## Integrin alpha-V (I79_010178) in Cricetulus griseus

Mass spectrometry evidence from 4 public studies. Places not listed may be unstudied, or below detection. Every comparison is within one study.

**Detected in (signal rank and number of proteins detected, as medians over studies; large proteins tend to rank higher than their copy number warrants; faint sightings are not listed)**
  CHO-K1GS cells  rank 530 of 4700 (1 study)
  CHO-K1 cells  rank 1900 of 4400 (3 studies, 880 to 2100)

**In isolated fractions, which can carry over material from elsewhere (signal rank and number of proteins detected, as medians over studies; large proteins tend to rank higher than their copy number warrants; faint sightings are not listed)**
  CHO cells, subcellular fractions pooled  rank 210 of 4600 (1 study)